Title: Equus caballus ACTR10 (actin-related protein 10 homolog (S. cerevisiae))

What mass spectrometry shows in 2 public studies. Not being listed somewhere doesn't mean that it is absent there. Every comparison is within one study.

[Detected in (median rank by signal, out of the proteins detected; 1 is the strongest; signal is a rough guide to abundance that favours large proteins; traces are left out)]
myofibroblasts | no. 1700 of 3200 (1 study)
right atrium | no. 2000 of 4800 (1 study)
left atrium | no. 2100 of 4500 (1 study)
right ventricle | no. 2200 of 4600 (1 study)
left ventricle | no. 2300 of 4500 (1 study)